PA5309 – Probable oxidoreductase in Pseudomonas aeruginosa [Q9HTP5]

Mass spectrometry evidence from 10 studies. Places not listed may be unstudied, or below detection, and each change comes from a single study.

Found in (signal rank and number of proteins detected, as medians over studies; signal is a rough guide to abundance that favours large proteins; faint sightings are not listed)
cultured cells (Pseudomonas aeruginosa with Pseudomonas phage WCHPA-P1) | no. 810 of 3400 (1 study)
cultured cells (Pseudomonas aeruginosa with Pseudomonas phage phiKZ) | no. 1300 of 3000 (2 studies, 1100 to 1500)
cultured cells | no. 1600 of 3300 (7 studies, 1300 to 1900)

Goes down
lon disruption mutant vs wild type, at 0 min after spectinomycin [Pseudomonas aeruginosa PAO1 cells grown in LB]: 1.5× (n=3)